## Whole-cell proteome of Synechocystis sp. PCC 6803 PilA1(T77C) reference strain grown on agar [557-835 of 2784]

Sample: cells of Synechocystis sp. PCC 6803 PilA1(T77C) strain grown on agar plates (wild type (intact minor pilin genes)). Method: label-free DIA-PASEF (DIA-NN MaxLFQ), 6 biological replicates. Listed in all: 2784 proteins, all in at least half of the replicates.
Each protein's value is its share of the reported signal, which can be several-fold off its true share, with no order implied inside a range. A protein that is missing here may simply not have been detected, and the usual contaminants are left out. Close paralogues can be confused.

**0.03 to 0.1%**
• alaS (Alanine--tRNA ligase)
• ccmL (Carboxysome shell vertex protein CcmL)
• crtQ (Zeta-carotene desaturase)
• cysK (Cysteine synthase)
• dnaJ1 (Chaperone protein DnaJ 1)
• malQ (4-alpha-glucanotransferase)
• nhaS5 (Na(+)/H(+) antiporter NhaS5)
• proA1 (Gamma-glutamyl phosphate reductase 1)
• proS (Proline--tRNA ligase)
• sll0173 (Virginiamycin B lyase)
• sll0830 (Elongation factor G-like protein)
• sll0923
• sll1053 (Sll1053 protein)
• sll1296 (histidine kinase)
• sll1307 (Sll1307 protein)
• sll1404 (Putative biopolymer transport protein ExbB-like 3)
• sll1537 (Sll1537 protein)
• sll1735 (Uncharacterized protein sll1735)
• sll1979 (Sll1979 protein)
• slr0322 (histidine kinase)
• slr0575 (Thylakoid membrane protein slr0575)
• slr0731 (Slr0731 protein)
• slr1205 (Ferredoxin component)
• slr1379
• slr1385 (Slr1385 protein)
• slr1562 (Probable glutaredoxin slr1562)
• slr1609 (Long-chain-fatty-acid CoA ligase)
• slr1744
• slr1751
• slr2005 (Slr2005 protein)
• slr5051 (Phosphomannomutase)
• thf1 (Protein Thf1)
• ycf3 (Photosystem I assembly protein Ycf3)

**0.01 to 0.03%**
• acsA (Acetyl-coenzyme A synthetase)
• acsF1 (Magnesium-protoporphyrin IX monomethyl ester [oxidative] cyclase 1)
• adhA (Aldehyde reductase AdhA)
• aroB (3-dehydroquinate synthase)
• bicA (Bicarbonate transporter BicA)
• btpA (Photosystem I biogenesis protein BtpA)
• ccmK3 (Carboxysome shell protein CcmK3)
• ccmO (Carboxysome assembly protein CcmO)
• ccmP (Carboxysome shell protein CcmP)
• chlM (Magnesium-protoporphyrin O-methyltransferase)
• chr1_106343
• chr1_265240
• clpP2 (ATP-dependent Clp protease proteolytic subunit 2)
• cpcS2 (Chromophore lyase CpcS/CpeS 2)
• cph1 (Phytochrome-like protein Cph1)
• cysR (Regulatory protein CysR homolog)
• dapA (4-hydroxy-tetrahydrodipicolinate synthase)
• dapB (4-hydroxy-tetrahydrodipicolinate reductase)
• der (GTPase Der)
• dfa3 (Putative diflavin flavoprotein A 3)
• dnaK1 (Chaperone protein dnaK1)
• dnaK3 (Chaperone protein dnaK3)
• dxr (1-deoxy-D-xylulose 5-phosphate reductoisomerase)
• dxs (1-deoxy-D-xylulose-5-phosphate synthase)
• ffh (Signal recognition particle protein)
• folD (Bifunctional protein FolD)
• ftrC (Ferredoxin-thioredoxin reductase, catalytic chain)
• ftrV (Ferredoxin-thioredoxin reductase, variable chain)
• fusB (Elongation factor G 2)
• gcvH (Glycine cleavage system H protein)
• gdhA (NADP-specific glutamate dehydrogenase)
• glbN (Group 1 truncated hemoglobin GlbN)
• glmU (Bifunctional protein GlmU)
• gltX (Glutamate--tRNA ligase)
• glyQ (Glycine--tRNA ligase alpha subunit)
• gpmI (2,3-bisphosphoglycerate-independent phosphoglycerate mutase)
• gpsA (Glycerol-3-phosphate dehydrogenase [NAD(P)+])
• hemA (Glutamyl-tRNA reductase)
• hhoA (Putative serine protease HhoA)
• hisA (1-(5-phosphoribosyl)-5-[(5-phosphoribosylamino)methylideneamino] imidazole-4-carboxamide isomerase)
• hisF (Imidazole glycerol phosphate synthase subunit HisF)
• hisZ (ATP phosphoribosyltransferase regulatory subunit)
• hom (Homoserine dehydrogenase)
• infA (Translation initiation factor IF-1)
• ispF (2-C-methyl-D-erythritol 2,4-cyclodiphosphate synthase)
• kaiB1 (Circadian clock oscillator protein KaiB1)
• kaiC1 (Circadian clock oscillator protein KaiC 1)
• kaiC3 (Circadian clock protein KaiC3)
• leuD (3-isopropylmalate dehydratase small subunit)
• lpxA (Acyl-[acyl-carrier-protein]--UDP-N-acetylglucosamine O-acyltransferase)
• lpxB (Lipid-A-disaccharide synthase)
• lysS (Lysine--tRNA ligase)
• mdh (Malate dehydrogenase)
• metG (Methionine--tRNA ligase)
• minE (Putative cell division topological specificity factor)
• moeA (Molybdopterin molybdenumtransferase)
• msrA1 (Peptide methionine sulfoxide reductase MsrA 1)
• murE (UDP-N-acetylmuramoyl-L-alanyl-D-glutamate--2,6-diaminopimelate ligase)
• murF (UDP-N-acetylmuramoyl-tripeptide--D-alanyl-D-alanine ligase)
• mutM (Formamidopyrimidine-DNA glycosylase)
• ndbB (Demethylphylloquinone reductase NdbB)
• nhaS1 (Low-affinity Na(+)/H(+) antiporter NhaS1)
• ntcA (Global nitrogen regulator)
• panC/cmk (Bifunctional pantoate ligase/cytidylate kinase)
• pcyA (Phycocyanobilin:ferredoxin oxidoreductase)
• pdxH (Pyridoxine/pyridoxamine 5'-phosphate oxidase)
• pdxJ (Pyridoxine 5'-phosphate synthase)
• pheS (Phenylalanine--tRNA ligase alpha subunit)
• plsX (Phosphate acyltransferase)
• polA (DNA polymerase I)
• ppsA (Phosphoenolpyruvate synthase)
• prfA (Peptide chain release factor 1)
• proA2 (Gamma-glutamyl phosphate reductase 2)
• proC (Pyrroline-5-carboxylate reductase)
• purQ (Phosphoribosylformylglycinamidine synthase subunit PurQ)
• rbfA (Ribosome-binding factor A)
• ribH (6,7-dimethyl-8-ribityllumazine synthase)
• rne (Ribonuclease E)
• rpmE (Large ribosomal subunit protein bL31)
• secA (Protein translocase subunit SecA)
• secE (Protein translocase subunit SecE)
• secY (Protein translocase subunit SecY)
• sepF (Cell division protein SepF)
• sigA (RNA polymerase sigma factor SigA)
• sll0006
• sll0136
• sll0163 (Uncharacterized WD repeat-containing protein sll0163)
• sll0172 (Sll0172 protein)
• sll0267 (Sll0267 protein)
• sll0274 (Sll0274 protein)
• sll0293 (Sll0293 protein)
• sll0301 (Sll0301 protein)
• sll0318 (Sll0318 protein)
• sll0443 (Sll0443 protein)
• sll0489 (ABC transporter)
• sll0493 (Sll0493 protein)
• sll0514 (Uncharacterized protein sll0514)
• sll0518 (Sll0518 protein)
• sll0524 (Sll0524 protein)
• sll0558 (Ycf53-like protein)
• sll0585 (Sll0585 protein)
• sll0602 (Sll0602 protein)
• sll0712
• sll0764
• sll0781 (Sll0781 protein)
• sll0854 (Sll0854 protein)
• sll0921 (NarL subfamily)
• sll0936 (Uncharacterized protein sll0936)
• sll0995 (Sll0995 protein)
• sll1027
• sll1041 (ABC transporter)
• sll1089 (Sll1089 protein)
• sll1118 (UPF0145 protein sll118)
• sll1142 (Sll1142 protein)
• sll1166 (Sll1166 protein)
• sll1180
• sll1181
• sll1186 (Sll1186 protein)
• sll1223
• sll1270
• sll1280 (Sll1280 protein)
• sll1291 (PatA subfamily)
• sll1292 (CheY subfamily)
• sll1304 (Probable ketose 3-epimerase)
• sll1343
• sll1358 (Sll1358 protein)
• sll1370
• sll1380 (Sll1380 protein)
• sll1406
• sll1456 (Sll1456 protein)
• sll1484
• sll1530 (Sll1530 protein)
• sll1552 (Sll1552 protein)
• sll1571 (Sll1571 protein)
• sll1575
• sll1581
• sll1625
• sll1641
• sll1656 (Sll1656 protein)
• sll1682 (Alanine dehydrogenase)
• sll1693 (Sll1693 protein)
• sll1771 (Sll1771 protein)
• sll1773 (Putative quercetin 2,3-dioxygenase sll1773)
• sll1837 (Sll1837 protein)
• sll1863 (Sll1863 protein)
• sll1878 (ABC transporter)
• sll1891 (Sll1891 protein)
• sll1892 (Sll1892 protein)
• sll1981
• sll2002 (Sll2002 protein)
• sll5080 (Non-heme chloroperoxidase)
• sll6017 (Sll6017 protein)
• sll7086 (Uncharacterized protein)
• sll7087 (CRISPR type III-associated protein domain-containing protein)
• slr0074 (Iron-sulfur cluster assembly SufBD family protein slr0074)
• slr0148 (Ferredoxin)
• slr0208 (peptidylprolyl isomerase)
• slr0298
• slr0326 (Slr0326 protein)
• slr0338 (Slr0338 protein)
• slr0387
• slr0516 (Uncharacterized protein slr0516)
• slr0537 (Uncharacterized sugar kinase slr0537)
• slr0559
• slr0565 (Slr0565 protein)
• slr0581 (Slr0581 protein)
• slr0601 (Slr0601 protein)
• slr0605 (Slr0605 protein)
• slr0609 (47 kD protein)
• slr0624 (UDP-N-acetylglucosamine 2-epimerase (non-hydrolyzing))
• slr0637 (Slr0637 protein)
• slr0650 (Slr0650 protein)
• slr0657
• slr0659
• slr0678 (Putative biopolymer transport protein ExbD)
• slr0708 (Slr0708 protein)
• slr0739
• slr0809
• slr0869 (Slr0869 protein)
• slr0907 (Slr0907 protein)
• slr0912 (Slr0912 protein)
• slr0923 (Probable small ribosomal subunit protein cS23)
• slr0941 (Slr0941 protein)
• slr0962 (Slr0962 protein)
• slr0981 (Slr0981 protein)
• slr1042 (CheY subfamily)
• slr1097 (Slr1097 protein)
• slr1101 (Universal stress protein Slr1101)
• slr1103 (Slr1103 protein)
• slr1104 (Slr1104 protein)
• slr1116 (Slr1116 protein)
• slr1124
• slr1139 (Thioredoxin-like protein slr1139)
• slr1140 (3-amino-5-hydroxybenzoic acid synthase)
• slr1150 (Slr1150 protein)
• slr1166 (Slr1166 protein)
• slr1178 (Slr1178 protein)
• slr1194 (Slr1194 protein)
• slr1239
• slr1260 (Slr1260 protein)
• slr1261 (Uncharacterized protein slr1261)
• slr1273 (Slr1273 protein)
• slr1275 (Slr1275 protein)
• slr1299 (UDP-glucose 6-dehydrogenase)
• slr1301 (Slr1301 protein)
• slr1302 (Slr1302 protein)
• slr1319
• slr1338 (Slr1338 protein)
• slr1342 (Slr1342 protein)
• slr1434
• slr1513 (Membrane-associated protein slr1513)
• slr1610 (Slr1610 protein)
• slr1615
• slr1648 (Slr1648 protein)
• slr1658 (Slr1658 protein)
• slr1659 (Slr1659 protein)
• slr1702 (Slr1702 protein)
• slr1735 (ABC transporter)
• slr1784
• slr1796 (Thylakoid membrane protein slr1796)
• slr1828
• slr1841 (Slr1841 protein)
• slr1900 (Slr1900 protein)
• slr1924 (D-alanyl-D-alanine carboxypeptidase)
• slr1944 (Slr1944 protein)
• slr1970 (Slr1970 protein)
• slr1982 (CheY subfamily)
• slr2041
• slr2070 (Slr2070 protein)
• slr2088
• slr2144 (Slr2144 protein)
• spkF (Serine/threonine-protein kinase F)
• ssl0352 (Ssl0352 protein)
• ssl1972 (UPF0367 protein ssl1972)
• ssl2009 (Thylakoid membrane protein ssl2009)
• ssl2781 (Ssl2781 protein)
• ssl5113 (Uncharacterized protein)
• ssr2049
• ssr3341 (Ssr3341 protein)
• thiE (Thiamine-phosphate synthase)
• topA (DNA topoisomerase 1)
• trpA (Tryptophan synthase alpha chain)
• trpS (Tryptophan--tRNA ligase)
• upp (Uracil phosphoribosyltransferase)
• ureA (Urease subunit gamma)
• ycf39 (Photosystem II assembly factor Ycf39)